Dynlrb1 – Dynein light chain roadblock-type 1, Mus musculus (entries 1 to 187 of 375)

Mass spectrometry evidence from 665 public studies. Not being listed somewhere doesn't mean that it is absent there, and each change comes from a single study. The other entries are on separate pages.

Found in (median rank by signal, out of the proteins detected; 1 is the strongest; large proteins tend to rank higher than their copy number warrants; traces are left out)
intestinal crypts | rank 270 of 4100 (1 study)
astrocytes | rank 430 of 6800 (2 studies, 380 to 480)
frontal cortex | rank 350 of 4200 (3 studies, 200 to 620)
renal proximal tubule cells | rank 250 of 2000 (1 study)
Renca cells | rank 200 of 920 (1 study)
peritoneal macrophages | rank 550 of 6800 (1 study)
mast cells | rank 550 of 6600 (1 study)
spinal cord stem cell cultures | rank 630 of 7700 (1 study)
calvarial osteoblasts | rank 510 of 4800 (1 study)
midbrain | rank 530 of 5100 (1 study)
Hoxb8-derived macrophages | rank 560 of 5100 (2 studies, 420 to 710)
cortical neurons | rank 580 of 5200 (8 studies, middle half 430 to 1100)
Hepa 1-6 cells | rank 650 of 6100 (2 studies, 470 to 830)
olfactory bulb | rank 620 of 5200 (2 studies, 200 to 1000)
GT1-7 cells | rank 550 of 3700 (1 study)
3T3-L1 adipocytes | rank 500 of 3000 (1 study)
Paneth cells | rank 620 of 4600 (1 study)
intestine | rank 810 of 7800 (2 studies, 480 to 1100)
muscle-tendon junction | rank 580 of 3400 (1 study)
Paneth cells (Mus musculus with Salmonella enterica) | rank 670 of 4600 (1 study)
splenic red pulp macrophages | rank 820 of 6400 (1 study)
embryonic cerebral cortex | rank 820 of 6200 (2 studies, 540 to 1100)
small cell lung cancer cells | rank 790 of 5700 (1 study)
macrophages | rank 790 of 5500 (2 studies, 750 to 820)
dentate gyrus | rank 660 of 3800 (2 studies, 530 to 780)
iKras PDAC cells | rank 780 of 5100 (1 study)
pancreatic beta cells | rank 570 of 2700 (2 studies, 300 to 830)
pancreatic cancer cells | rank 920 of 7100 (1 study)
Hoxb8 progenitor cells | rank 750 of 4800 (1 study)
oocytes and preimplantation embryos | rank 560 of 2600 (1 study)
oocytes | rank 500 of 2000 (4 studies, 260 to 760)
cerebral cortex | rank 780 of 5000 (13 studies, middle half 580 to 1300)
granulosa cells | rank 630 of 3200 (1 study)
cochlea | rank 400 of 1300 (1 study)
hematopoietic progenitor cells | rank 920 of 6600 (1 study)
C2C12 myoblasts | rank 470 of 1700 (1 study)
cortical cultures | rank 590 of 2700 (2 studies, 180 to 1000)
full-grown oocytes | rank 650 of 3200 (2 studies, 590 to 700)
gonadal white adipocytes | rank 1000 of 7600 (1 study)
cerebellum | rank 700 of 3600 (11 studies, middle half 640 to 810)
cecal submucosal edema | rank 530 of 2100 (1 study)
hypothalamus | rank 850 of 5000 (8 studies, middle half 610 to 1200)
large intestine | rank 1000 of 7300 (1 study)
epididymal white adipose tissue | rank 900 of 5500 (4 studies, 900 to 1000)
forepaw | rank 720 of 3500 (1 study)
C2C12 myotubes | rank 760 of 3800 (3 studies, 660 to 850)
striatum | rank 890 of 4900 (10 studies, middle half 600 to 1100)
BV-2 cells | rank 990 of 6000 (5 studies, 760 to 1300)
subcutaneous white adipose tissue | rank 1000 of 6100 (3 studies, 460 to 1000)
dorsal root ganglion | rank 1100 of 7900 (3 studies, 1100 to 2900)
stomach | rank 1100 of 7700 (3 studies, 1100 to 1200)
brain | rank 930 of 5000 (40 studies, middle half 640 to 1600)
cortex | rank 770 of 3400 (4 studies, 590 to 890)
hepatoma cells | rank 1200 of 8600 (1 study)
spinal cord | rank 760 of 3300 (5 studies, 240 to 1700)
liver-recruited macrophages | rank 920 of 4600 (1 study)
gonadal adipose tissue | rank 1100 of 6400 (1 study)
pancreatic islets | rank 1100 of 5900 (5 studies, 900 to 4800)
neuroblastoma tumor | rank 1300 of 8200 (2 studies, 690 to 1800)
hippocampal neurons | rank 1200 of 7300 (2 studies, 520 to 1900)
prostate | rank 780 of 3100 (2 studies, 710 to 850)
testis | rank 1300 of 8400 (3 studies, 760 to 3300)
cardiac outflow tract | rank 1100 of 6200 (1 study)
mini-oocytes | rank 1100 of 6000 (1 study)
cortical cultures (Mus musculus with Human alphaherpesvirus 1) | rank 930 of 4100 (1 study)
Pfa1 cells | rank 940 of 4100 (1 study)
thymus | rank 1300 of 7800 (3 studies, 1100 to 1400)
BMA3.1A7 cells | rank 1100 of 5500 (1 study)
hippocampus | rank 960 of 4200 (40 studies, middle half 630 to 1500)
left ventricle | rank 1000 of 4800 (5 studies, 810 to 1200)
head | rank 1100 of 5800 (1 study)
bone marrow-derived macrophages (Mus musculus with Mycobacterium avium) | rank 700 of 2100 (1 study)
cortico-hippocampal neurons | rank 930 of 3800 (1 study)
motor cortex | rank 690 of 2100 (1 study)
corpus callosum | rank 1100 of 5100 (2 studies, 720 to 1500)
mixed forebrain culture | rank 880 of 3300 (1 study)
right ventricle | rank 1100 of 4900 (3 studies, 1000 to 1500)
glomeruli | rank 1500 of 9700 (1 study)
intestinal epithelial cells | rank 1300 of 7300 (1 study)
dentate gyrus granule cell layer | rank 950 of 3700 (1 study)
blastocyst | rank 1000 of 4300 (2 studies, 630 to 1400)
immortalized bone marrow-derived macrophages | rank 980 of 3900 (4 studies, 440 to 1900)
neural retina | rank 1200 of 6200 (2 studies, 580 to 1900)
neural stem cells | rank 990 of 4000 (3 studies, 850 to 1100)
mammary tumor cells | rank 820 of 2800 (2 studies, 720 to 920)
retina | rank 870 of 3100 (13 studies, middle half 660 to 1100)
jejunum | rank 1300 of 6700 (2 studies, 740 to 1800)
pluripotent stem cells | rank 1300 of 7000 (1 study)
peripheral nerve | rank 860 of 2900 (1 study)
small mesenteric artery | rank 530 of 1100 (1 study)
hippocampal CA pyramidal cell layer | rank 990 of 3800 (1 study)
mIMCD-3 cells | rank 1200 of 5100 (2 studies, 940 to 1400)
brainstem | rank 1100 of 5000 (2 studies, 780 to 1500)
1-cell embryo | rank 810 of 2500 (1 study)
spermatocytes | rank 1400 of 7000 (1 study)
activated T cells | rank 790 of 2300 (1 study)
Purkinje cells | rank 850 of 2600 (1 study)
aorta | rank 880 of 2800 (6 studies, 440 to 1200)
embryonic fibroblasts | rank 1300 of 5700 (24 studies, middle half 790 to 2000)
sciatic nerve | rank 1400 of 6400 (5 studies, 320 to 1600)
cerebral microvessels | rank 820 of 2300 (1 study)
preosteoclasts | rank 1300 of 5600 (1 study)
NCU10K cells | rank 1000 of 3600 (1 study)
neocortex | rank 1200 of 5100 (1 study)
reprogrammed hepatocytes | rank 1100 of 3800 (1 study)
preCFU-E bone marrow progenitors | rank 1200 of 4400 (1 study)
embryo | rank 1300 of 5400 (2 studies, 1100 to 1500)
pericytes | rank 1300 of 5000 (1 study)
microglia | rank 1400 of 6000 (9 studies, middle half 1200 to 1900)
2-cell embryo | rank 880 of 2200 (1 study)
brain endothelial cells | rank 1300 of 4900 (4 studies, 940 to 2000)
back skin | rank 1100 of 3600 (1 study)
fetal liver HSPCs | rank 1100 of 3800 (1 study)
cardiomyocytes | rank 1400 of 5500 (3 studies, 770 to 2500)
trachea | rank 670 of 1300 (1 study)
NIH-3T3 cells | rank 1300 of 4600 (8 studies, middle half 950 to 1600)
small intestine | rank 1500 of 6000 (2 studies, 1100 to 1900)
bone marrow-derived dendritic cells | rank 1000 of 2900 (2 studies, 950 to 1100)
pancreas | rank 1700 of 7400 (2 studies, 1400 to 1900)
preMegE bone marrow progenitors | rank 1300 of 4200 (1 study)
primary myoblasts | rank 1400 of 5000 (2 studies, 860 to 1900)
IMG microglial cells | rank 1700 of 7700 (2 studies, 1200 to 2300)
skeletal muscle fibers | rank 850 of 1800 (1 study)
lung | rank 1500 of 5800 (17 studies, middle half 910 to 2300)
heart | rank 1200 of 3600 (33 studies, middle half 870 to 1700)
glomerulus | rank 1600 of 6100 (5 studies, 120 to 2600)
forebrain | rank 1400 of 4700 (2 studies, 520 to 2200)
bone marrow | rank 1500 of 5700 (2 studies, 1400 to 1700)
brown adipose tissue | rank 1400 of 4700 (8 studies, middle half 1200 to 2500)
Neuro-2a cells | rank 1500 of 5200 (4 studies, 690 to 2400)
AML12 cells | rank 1300 of 4100 (3 studies, 1000 to 1500)
MutuDC cells | rank 1700 of 6400 (1 study)
neural progenitor cells | rank 1000 of 2400 (3 studies, 490 to 2500)
lung fibroblasts | rank 1700 of 7100 (1 study)
tail tendon | rank 1000 of 2300 (1 study)
bone marrow-derived macrophages | rank 1300 of 3600 (11 studies, middle half 880 to 1900)
Hoxb8-derived neutrophils | rank 1300 of 3900 (1 study)
embryo head | rank 1800 of 7400 (1 study)
bEnd.3 cells | rank 1600 of 5300 (2 studies, 410 to 2700)
skeletal muscle | rank 1300 of 3700 (11 studies, middle half 920 to 1600)
heart infarct border zone | rank 1100 of 2900 (1 study)
kidney abscess (Mus musculus with Staphylococcus aureus) | rank 990 of 2100 (1 study)
spleen | rank 1800 of 6800 (10 studies, middle half 1600 to 2200)
bone marrow-derived dendritic cells (Mus musculus with Murine coronavirus) | rank 1100 of 2600 (1 study)
left atrium | rank 1600 of 5500 (1 study)
prefrontal cortex | rank 1700 of 6200 (3 studies, 1600 to 1900)
colon enterocytes | rank 860 of 1500 (1 study)
thalamus | rank 2100 of 8800 (1 study)
rectus femoris muscle | rank 1200 of 2700 (1 study)
ventral tegmental area | rank 1300 of 3200 (1 study)
colon absorptive progenitor cells | rank 920 of 1600 (1 study)
nucleus accumbens | rank 1000 of 1900 (3 studies, 930 to 2500)
CD8+ T cells | rank 1900 of 6500 (14 studies, middle half 1200 to 2500)
alveolar macrophages | rank 1500 of 4000 (1 study)
embryonic stem cells | rank 1700 of 4900 (24 studies, middle half 1200 to 2100)
intestinal organoids | rank 1600 of 4600 (3 studies, 1200 to 2300)
cecum | rank 1500 of 4200 (1 study)
gastrocnemius muscle | rank 1500 of 3800 (4 studies, 970 to 2200)
colon crypt stem cells | rank 960 of 1600 (1 study)
B16-F10 cells | rank 2100 of 7400 (1 study)
bone marrow neutrophils | rank 1500 of 3700 (2 studies, 1100 to 1900)
kidney | rank 1800 of 5600 (16 studies, middle half 1200 to 2400)
RAW264.7 cells | rank 1700 of 4900 (5 studies, 620 to 2300)
inhibitory forebrain neurons | rank 1500 of 3800 (1 study)
blood progenitor cells | rank 2200 of 8300 (1 study)
LSK hematopoietic stem and progenitor cells | rank 950 of 1500 (1 study)
KPK cells | rank 1500 of 3700 (1 study)
right atrium | rank 1800 of 5500 (1 study)
kidney cortex | rank 1000 of 1800 (1 study)
CD4+ T cells | rank 1900 of 6100 (5 studies, 870 to 3700)
LM3 cells | rank 1900 of 5800 (1 study)
spleen T cells | rank 1400 of 3300 (1 study)
cytotoxic T cells | rank 2000 of 6600 (5 studies, 1400 to 2600)
Th2 cells | rank 2100 of 7200 (2 studies, 1900 to 2300)
retinal progenitor cells | rank 1700 of 4700 (1 study)
ovary | rank 2100 of 6900 (2 studies, 1900 to 2300)
lens fiber cells | rank 1200 of 2300 (1 study)
heart left ventricle | rank 1500 of 3500 (2 studies, 1300 to 1700)
circle of Willis | rank 1600 of 4000 (1 study)
γδT17 cells | rank 2000 of 6100 (1 study)
MPC3 cells | rank 1300 of 2500 (1 study)
skin | rank 1400 of 2700 (3 studies, 980 to 1400)
primary hepatocytes | rank 1800 of 4900 (2 studies, 840 to 2800)
lung tumor | rank 1900 of 5000 (2 studies, 1800 to 1900)
soleus muscle | rank 1400 of 2700 (5 studies, 410 to 2300)
bone marrow pro/pre-B cells | rank 1700 of 4200 (1 study)
liver sinusoidal endothelial cells | rank 2200 of 6500 (1 study)